Title: Proteome of cultured CD271+ bone marrow mesenchymal progenitor cells from adult humans (rows 1–431 of 3455)

Mesenchymal stem and progenitor cells were selected by the surface marker CD271 from vertebral bone marrow aspirated during orthopedic surgery, from both younger and older men and women. They were expanded for two passages in serum-containing medium, then lysed whole and analysed by label-free mass spectrometry.

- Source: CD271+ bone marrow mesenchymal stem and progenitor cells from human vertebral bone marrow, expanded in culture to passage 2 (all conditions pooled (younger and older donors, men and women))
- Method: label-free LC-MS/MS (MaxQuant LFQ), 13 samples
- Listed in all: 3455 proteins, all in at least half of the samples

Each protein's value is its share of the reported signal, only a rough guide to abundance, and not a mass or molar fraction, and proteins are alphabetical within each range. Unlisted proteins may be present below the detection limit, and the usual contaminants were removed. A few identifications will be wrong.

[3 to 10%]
symbol	description
ACTG1	Actin, cytoplasmic 2
VIM	Vimentin

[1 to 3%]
symbol	protein
ACTA2	Actin, aortic smooth muscle
EEF1A1/EEF1A1P5	Elongation factor 1-alpha 1
GAPDH	Glyceraldehyde-3-phosphate dehydrogenase
H2AC25/H2AC4/H2AC7	Histone H2A type 3
H2BC9/H2BC15/H2BC4/…	Histone H2B type 1-H
LGALS1	Galectin-1
S100A6	Protein S100-A6
TUBA1B	Tubulin alpha-1B chain

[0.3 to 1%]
symbol	description
ACTR3	Actin-related protein 3
ANXA2	Annexin A2
ANXA5	Annexin A5
CALM3/CALM2/CALM1	Calmodulin-3
CALR	Calreticulin
CFL1	Cofilin-1
COL1A1	Collagen alpha-1(I) chain
ENO1	Alpha-enolase
FLNA	Filamin-A
HSP90AB1	Heat shock protein HSP 90-beta
HSPA8	Heat shock cognate 71 kDa protein
LDHA	L-lactate dehydrogenase A chain
MYH9	Myosin-9
MYL6	Myosin light polypeptide 6
PFN1	Profilin-1
PKM	Pyruvate kinase PKM
PPIA	Peptidyl-prolyl cis-trans isomerase A
RPS27A/UBC/UBB	Ubiquitin-ribosomal protein eS31 fusion protein
S100A11	Protein S100-A11
SERPINH1	Serpin H1
SH3BGRL3	SH3 domain-binding glutamic acid-rich-like protein 3
TAGLN	Transgelin
TMSB10	Thymosin beta-10
TMSB4X	Thymosin beta-4
TPI1	Triosephosphate isomerase
TPM2	Tropomyosin beta chain
TPM4	Tropomyosin alpha-4 chain
TUBB	Tubulin beta chain
TUBB4B	Tubulin beta-4B chain
YWHAE	14-3-3 protein epsilon

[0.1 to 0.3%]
gene	description
ACTB	Actin, cytoplasmic 1
ACTN1	Alpha-actinin-1
ACTN4	Alpha-actinin-4
AHNAK	Neuroblast differentiation-associated protein AHNAK
ALDOA	Fructose-bisphosphate aldolase A
ALDOC	Fructose-bisphosphate aldolase C
ANXA1	Annexin A1
ANXA6	Annexin A6
ARF1	ADP-ribosylation factor 1
ARHGDIA	Rho GDP-dissociation inhibitor 1
ATP5F1B	ATP synthase F(1) complex subunit beta, mitochondrial
CALD1	Caldesmon
CALU	Calumenin
CAP1	Adenylyl cyclase-associated protein 1
CAPNS1	Calpain small subunit 1
CAPZB	F-actin-capping protein subunit beta
CAVIN1	Caveolae-associated protein 1
CCT5	T-complex protein 1 subunit epsilon
CLIC1	Chloride intracellular channel protein 1
CLIC4	Chloride intracellular channel protein 4
CLTC	Clathrin heavy chain 1
COL6A1	Collagen alpha-1(VI) chain
CTSD	Cathepsin D
DLC1	Rho GTPase-activating protein 7
DSTN	Destrin
EEF1B2	Elongation factor 1-beta
EEF1G	Elongation factor 1-gamma
EEF2	Elongation factor 2
EIF4A1	Eukaryotic initiation factor 4A-I
EIF5A/EIF5AL1	Eukaryotic translation initiation factor 5A-1
GDI2	Rab GDP dissociation inhibitor beta
GSTP1	Glutathione S-transferase P
HNRNPA1/HNRNPA1L2	Heterogeneous nuclear ribonucleoprotein A1
HNRNPA2B1	Heterogeneous nuclear ribonucleoproteins A2/B1
HNRNPC	Heterogeneous nuclear ribonucleoproteins C1/C2
HNRNPK	Heterogeneous nuclear ribonucleoprotein K
HSP90AA1	Heat shock protein HSP 90-alpha
HSP90AB4P	Putative heat shock protein HSP 90-beta 4
HSP90B1	Endoplasmin
HSPA5	Endoplasmic reticulum chaperone BiP
HSPB1	Heat shock protein beta-1
IQGAP1	Ras GTPase-activating-like protein IQGAP1
LDHB	L-lactate dehydrogenase B chain
LMNA	Prelamin-A/C
MARCKS	Myristoylated alanine-rich C-kinase substrate
MIF	Macrophage migration inhibitory factor
MSN	Moesin
MT2A	Metallothionein-2
MVP	Major vault protein
MYH14	Myosin-14
MYL12A	Myosin regulatory light chain 12A
NME2	Nucleoside diphosphate kinase B
NPM1	Nucleophosmin
P4HB	Protein disulfide-isomerase
PDIA3	Protein disulfide-isomerase A3
PDLIM5	PDZ and LIM domain protein 5
PGAM1	Phosphoglycerate mutase 1
PGK1	Phosphoglycerate kinase 1
PGLS	6-phosphogluconolactonase
PLEC	Plectin
PPIB	Peptidyl-prolyl cis-trans isomerase B
PRDX1	Peroxiredoxin-1
PRDX6	Peroxiredoxin-6
PTBP1	Polypyrimidine tract-binding protein 1
RAN	GTP-binding nuclear protein Ran
RBM3	RNA-binding protein 3
RNH1	Ribonuclease inhibitor
RPL11	Large ribosomal subunit protein uL5
RPL22	Large ribosomal subunit protein eL22
RPL23	Large ribosomal subunit protein uL14
RPL23A	Large ribosomal subunit protein uL23
RPL30	Large ribosomal subunit protein eL30
RPL9	Large ribosomal subunit protein uL6
RPLP0	Large ribosomal subunit protein uL10
RPLP1	Large ribosomal subunit protein P1
RPLP2	Large ribosomal subunit protein P2
RPS12	Small ribosomal subunit protein eS12
RPS13	Small ribosomal subunit protein uS15
RPS7	Small ribosomal subunit protein eS7
RPSA	Small ribosomal subunit protein uS2
RTN4	Reticulon-4
SET/SETSIP	Protein SET
TAGLN2	Transgelin-2
TCP1	T-complex protein 1 subunit alpha
TLN1	Talin-1
TNPO1	Transportin-1
TPM1	Tropomyosin alpha-1 chain
TPM3	Tropomyosin alpha-3 chain
TUBA1A/TUBA3D/TUBA3C	Tubulin alpha-1A chain
TUBB6	Tubulin beta-6 chain
TXN	Thioredoxin
VCP	Transitional endoplasmic reticulum ATPase
VCPIP1	Deubiquitinating protein VCPIP1
YWHAB	14-3-3 protein beta/alpha
YWHAG	14-3-3 protein gamma
YWHAQ	14-3-3 protein theta
YWHAZ	14-3-3 protein zeta/delta
ZFR	Zinc finger RNA-binding protein

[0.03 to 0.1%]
symbol	protein
AARS1	Alanine--tRNA ligase, cytoplasmic
ACLY	ATP-citrate synthase
ACTR2	Actin-related protein 2
ADH5	Alcohol dehydrogenase class-3
AKR1B1	Aldo-keto reductase family 1 member B1
ANPEP	Aminopeptidase N
ARF4	ADP-ribosylation factor 4
ARHGAP1	Rho GTPase-activating protein 1
ARPC1B	Actin-related protein 2/3 complex subunit 1B
ARPC2	Actin-related protein 2/3 complex subunit 2
ARPC3	Actin-related protein 2/3 complex subunit 3
ARPC4	Actin-related protein 2/3 complex subunit 4
ARPC5	Actin-related protein 2/3 complex subunit 5
ATP5F1A	ATP synthase F(1) complex subunit alpha, mitochondrial
ATP6V1A	V-type proton ATPase catalytic subunit A
B2M	Beta-2-microglobulin
BASP1	Brain acid soluble protein 1
BAX	Apoptosis regulator BAX
CAD	Multifunctional protein CAD
CAND1	Cullin-associated NEDD8-dissociated protein 1
CANX	Calnexin
CAPN2	Calpain-2 catalytic subunit
CAPZA1	F-actin-capping protein subunit alpha-1
CAV1	Caveolin-1
CCT2	T-complex protein 1 subunit beta
CCT3	T-complex protein 1 subunit gamma
CCT4	T-complex protein 1 subunit delta
CCT6A	T-complex protein 1 subunit zeta
CCT7	T-complex protein 1 subunit eta
CCT8	T-complex protein 1 subunit theta
CD44	CD44 antigen
CD59	CD59 glycoprotein
CFL2	Cofilin-2
CKAP4	Cytoskeleton-associated protein 4
CLTA	Clathrin light chain A
CNN2	Calponin-2
CNN3	Calponin-3
COL1A2	Collagen alpha-2(I) chain
COL3A1	Collagen alpha-1(III) chain
COL6A2	Collagen alpha-2(VI) chain
COL6A3	Collagen alpha-3(VI) chain
COMT	Catechol O-methyltransferase
COPA	Coatomer subunit alpha
COPB2	Coatomer subunit beta'
CORO1C	Coronin-1C
COTL1	Coactosin-like protein
COX5A	Cytochrome c oxidase subunit 5A, mitochondrial
CRIP2	Cysteine-rich protein 2
CSE1L	Exportin-2
CSRP1	Cysteine and glycine-rich protein 1
CSTB	Cystatin-B
CTSB	Cathepsin B
CUTA	Protein CutA
CYB5R3	NADH-cytochrome b5 reductase 3
DBI	Acyl-CoA-binding protein
DDOST	Dolichyl-diphosphooligosaccharide--protein glycosyltransferase 48 kDa subunit
DDX39B	Spliceosome RNA helicase DDX39B
DDX5	Probable ATP-dependent RNA helicase DDX5
DPYSL2	Dihydropyrimidinase-related protein 2
DYNC1H1	Cytoplasmic dynein 1 heavy chain 1
DYNLL1	Dynein light chain 1, cytoplasmic
EEF1D	Elongation factor 1-delta
EHD2	EH domain-containing protein 2
EIF1	Eukaryotic translation initiation factor 1
EIF2S3/EIF2S3B	Eukaryotic translation initiation factor 2 subunit 3
EIF4B	Eukaryotic translation initiation factor 4B
EIF4H	Eukaryotic translation initiation factor 4H
EIF6	Eukaryotic translation initiation factor 6
EIPR1	EARP and GARP complex-interacting protein 1
ELOB	Elongin-B
ENG	Endoglin
EPRS1	Bifunctional glutamate/proline--tRNA ligase
ERH	Enhancer of rudimentary homolog
ERP29	Endoplasmic reticulum resident protein 29
ESD	S-formylglutathione hydrolase
EZR	Ezrin
FABP5	Fatty acid-binding protein 5
FASN	Fatty acid synthase
FAU	Ubiquitin-like FUBI-ribosomal protein eS30 fusion protein
FERMT2	Fermitin family homolog 2
FHL2	Four and a half LIM domains protein 2
FIS1	Mitochondrial fission 1 protein
FKBP10	Peptidyl-prolyl cis-trans isomerase FKBP10
FKBP1A	Peptidyl-prolyl cis-trans isomerase FKBP1A
FLNB	Filamin-B
FLNC	Filamin-C
FN1	Fibronectin
FSCN1	Fascin
G6PD	Glucose-6-phosphate 1-dehydrogenase
GANAB	Neutral alpha-glucosidase AB
GARS1	Glycine--tRNA ligase
GLO1	Lactoylglutathione lyase
GNB2	Guanine nucleotide-binding protein G(I)/G(S)/G(T) subunit beta-2
GPI	Glucose-6-phosphate isomerase
GSN	Gelsolin
GSTO1	Glutathione S-transferase omega-1
H2AX	Histone H2AX
H2AZ2/H2AZ1	Histone H2A.V
H3C1/H3-4/H3-5	Histone H3.1
H4C1	Histone H4
HDLBP	Vigilin
HINT1	Adenosine 5'-monophosphoramidase HINT1
HLA-A	HLA class I histocompatibility antigen, A alpha chain
HMGB1/HMGB1P1	High mobility group protein B1
HNRNPA3	Heterogeneous nuclear ribonucleoprotein A3
HNRNPAB	Heterogeneous nuclear ribonucleoprotein A/B
HNRNPD	Heterogeneous nuclear ribonucleoprotein D0
HNRNPDL	Heterogeneous nuclear ribonucleoprotein D-like
HNRNPF	Heterogeneous nuclear ribonucleoprotein F
HNRNPH1	Heterogeneous nuclear ribonucleoprotein H
HNRNPL	Heterogeneous nuclear ribonucleoprotein L
HNRNPM	Heterogeneous nuclear ribonucleoprotein M
HNRNPU	Heterogeneous nuclear ribonucleoprotein U
HSPA1A/HSPA1B	Heat shock 70 kDa protein 1A
HSPA9	Stress-70 protein, mitochondrial
HSPD1	60 kDa heat shock protein, mitochondrial
HSPE1	10 kDa heat shock protein, mitochondrial
HYOU1	Hypoxia up-regulated protein 1
IARS1	Isoleucine--tRNA ligase, cytoplasmic
IMPDH2	Inosine-5'-monophosphate dehydrogenase 2
IPO5	Importin-5
KPNB1	Importin subunit beta-1
LAMP1	Lysosome-associated membrane glycoprotein 1
LASP1	LIM and SH3 domain protein 1
LGALS3	Galectin-3
LIMA1	LIM domain and actin-binding protein 1
LMAN2	Vesicular integral-membrane protein VIP36
LRPPRC	Leucine-rich PPR motif-containing protein, mitochondrial
MAP4	Microtubule-associated protein 4
MATR3	Matrin-3
MDH1	Malate dehydrogenase, cytoplasmic
MDH2	Malate dehydrogenase, mitochondrial
MRC2	C-type mannose receptor 2
MTPN	Myotrophin
MYDGF	Myeloid-derived growth factor
MYL9	Myosin regulatory light polypeptide 9
MYOF	Myoferlin
NACA	Nascent polypeptide-associated complex subunit alpha, muscle-specific form
NAP1L1	Nucleosome assembly protein 1-like 1
NARS1	Asparagine--tRNA ligase, cytoplasmic
NCL	Nucleolin
NCOR2	Nuclear receptor corepressor 2
NNMT	Nicotinamide N-methyltransferase
NONO	Non-POU domain-containing octamer-binding protein
NSF	Vesicle-fusing ATPase
P3H1	Prolyl 3-hydroxylase 1
P4HA2	Prolyl 4-hydroxylase subunit alpha-2
PABPC1/PABPC3	Polyadenylate-binding protein 1
PALLD	Palladin
PARK7	Parkinson disease protein 7
PCBP1	Poly(rC)-binding protein 1
PCBP2	Poly(rC)-binding protein 2
PDIA4	Protein disulfide-isomerase A4
PDIA6	Protein disulfide-isomerase A6
PEA15	Astrocytic phosphoprotein PEA-15
PEBP1	Phosphatidylethanolamine-binding protein 1
PGD	6-phosphogluconate dehydrogenase, decarboxylating
PGM1	Phosphoglucomutase-1
PHGDH	D-3-phosphoglycerate dehydrogenase
PLIN3	Perilipin-3
PLOD2	Procollagen-lysine,2-oxoglutarate 5-dioxygenase 2
PLS3	Plastin-3
PPP1CB	Serine/threonine-protein phosphatase PP1-beta catalytic subunit
PPP2R1A	Serine/threonine-protein phosphatase 2A 65 kDa regulatory subunit A alpha isoform
PRDX2	Peroxiredoxin-2
PRDX5	Peroxiredoxin-5, mitochondrial
PRKCSH	Glucosidase 2 subunit beta
PSAP	Prosaposin
PSAT1	Phosphoserine aminotransferase
PSMA1	Proteasome subunit alpha type-1
PSMA4	Proteasome subunit alpha type-4
PSMA6	Proteasome subunit alpha type-6
PSMB6	Proteasome subunit beta type-6
PTGES3	Prostaglandin E synthase 3
PTMA	Prothymosin alpha
RAB1B	Ras-related protein Rab-1B
RAB6A	Ras-related protein Rab-6A
RACK1	Small ribosomal subunit protein RACK1
RANBP1	Ran-specific GTPase-activating protein
RAP1B/RAP1BL	Ras-related protein Rap-1b
RBM17	Splicing factor 45
RCN1	Reticulocalbin-1
RCN3	Reticulocalbin-3
RHOA	Transforming protein RhoA
RHOC	Rho-related GTP-binding protein RhoC
RPL10	Large ribosomal subunit protein uL16
RPL10A	Large ribosomal subunit protein uL1
RPL12	Large ribosomal subunit protein uL11
RPL13	Large ribosomal subunit protein eL13
RPL13A	Large ribosomal subunit protein uL13
RPL14	Large ribosomal subunit protein eL14
RPL15	Large ribosomal subunit protein eL15
RPL17	Large ribosomal subunit protein uL22
RPL18	Large ribosomal subunit protein eL18
RPL18A	Large ribosomal subunit protein eL20
RPL19	Large ribosomal subunit protein eL19
RPL21	Large ribosomal subunit protein eL21
RPL24	Large ribosomal subunit protein eL24
RPL26L1	Ribosomal protein uL24-like
RPL27	Large ribosomal subunit protein eL27
RPL27A	Large ribosomal subunit protein uL15
RPL28	Large ribosomal subunit protein eL28
RPL29	Large ribosomal subunit protein eL29
RPL3	Large ribosomal subunit protein uL3
RPL31	Large ribosomal subunit protein eL31
RPL32	Large ribosomal subunit protein eL32
RPL36	Large ribosomal subunit protein eL36
RPL4	Large ribosomal subunit protein uL4
RPL5	Large ribosomal subunit protein uL18
RPL6	Large ribosomal subunit protein eL6
RPL7	Large ribosomal subunit protein uL30
RPL7A	Large ribosomal subunit protein eL8
RPL8	Large ribosomal subunit protein uL2
RPN2	Dolichyl-diphosphooligosaccharide--protein glycosyltransferase subunit 2
RPS10	Small ribosomal subunit protein eS10
RPS11	Small ribosomal subunit protein uS17
RPS14	Small ribosomal subunit protein uS11
RPS15	Small ribosomal subunit protein uS19
RPS15A	Small ribosomal subunit protein uS8
RPS16	Small ribosomal subunit protein uS9
RPS17	Small ribosomal subunit protein eS17
RPS18	Small ribosomal subunit protein uS13
RPS19	Small ribosomal subunit protein eS19
RPS2	Small ribosomal subunit protein uS5
RPS20	Small ribosomal subunit protein uS10
RPS21	Small ribosomal subunit protein eS21
RPS24	Small ribosomal subunit protein eS24
RPS25	Small ribosomal subunit protein eS25
RPS26/RPS26P11	Small ribosomal subunit protein eS26
RPS28	Small ribosomal subunit protein eS28
RPS3	Small ribosomal subunit protein uS3
RPS3A	Small ribosomal subunit protein eS1
RPS4X	Small ribosomal subunit protein eS4, X isoform
RPS5	Small ribosomal subunit protein uS7
RPS6	Small ribosomal subunit protein eS6
RPS8	Small ribosomal subunit protein eS8
RPS9	Small ribosomal subunit protein uS4
RRBP1	Ribosome-binding protein 1
S100A10	Protein S100-A10
SAR1A	Small COPII coat GTPase SAR1A
SCARB2	Lysosome membrane protein 2
SEC13	Protein SEC13 homolog
SEC16A	Protein transport protein Sec16A
SEC23A	Protein transport protein Sec23A
SEC31A	Protein transport protein Sec31A
SEPTIN11	Septin-11
SEPTIN2	Septin-2
SEPTIN7	Septin-7
SERBP1	SERPINE1 mRNA-binding protein 1
SFPQ	Splicing factor, proline- and glutamine-rich
SH3PXD2B	SH3 and PX domain-containing protein 2B
SIPA1L1	Signal-induced proliferation-associated 1-like protein 1
SLC1A5	Neutral amino acid transporter B(0)
SLC25A3	Solute carrier family 25 member 3
SLC25A6	ADP/ATP translocase 3
SND1	Staphylococcal nuclease domain-containing protein 1
SNRNP70	U1 small nuclear ribonucleoprotein 70 kDa
SNRPD1	Small nuclear ribonucleoprotein Sm D1
SNRPE	Small nuclear ribonucleoprotein E
SPARC	SPARC
SRP68	Signal recognition particle subunit SRP68
SRSF3	Serine/arginine-rich splicing factor 3
STIP1	Stress-induced-phosphoprotein 1
STMN1	Stathmin
SYNCRIP	Heterogeneous nuclear ribonucleoprotein Q
TALDO1	Transaldolase
THY1	Thy-1 membrane glycoprotein
TKT	Transketolase
TMEM63A	Mechanosensitive cation channel TMEM63A
TMOD3	Tropomodulin-3
TPD52L2	Tumor protein D54
TPT1	Translationally-controlled tumor protein
TUBB2A	Tubulin beta-2A chain
TUBB3	Tubulin beta-3 chain
TWF1	Twinfilin-1
TXNDC5	Thioredoxin domain-containing protein 5
TXNRD1	Thioredoxin reductase 1, cytoplasmic
UBA1	Ubiquitin-like modifier-activating enzyme 1
UBXN1	UBX domain-containing protein 1
UCHL1	Ubiquitin carboxyl-terminal hydrolase isozyme L1
UGDH	UDP-glucose 6-dehydrogenase
USP14	Ubiquitin carboxyl-terminal hydrolase 14
VAT1	Synaptic vesicle membrane protein VAT-1 homolog
VCL	Vinculin
VDAC1	Non-selective voltage-gated ion channel VDAC1
VDAC2	Non-selective voltage-gated ion channel VDAC2
WARS1	Tryptophan--tRNA ligase, cytoplasmic
WDR1	WD repeat-containing protein 1
XRCC5	X-ray repair cross-complementing protein 5
XRCC6	X-ray repair cross-complementing protein 6
YBX1	Y-box-binding protein 1
YWHAH	14-3-3 protein eta
ZYX	Zyxin

Cytoskeletal and contractile proteins dominate, including transgelin, tropomyosin beta, non-muscle myosin-9 and smooth-muscle actin, alongside collagen type I and its chaperone serpin H1, as expected for adherent marrow stromal cells. The list describes the cells after culture expansion, which reshapes their protein content relative to cells in the marrow.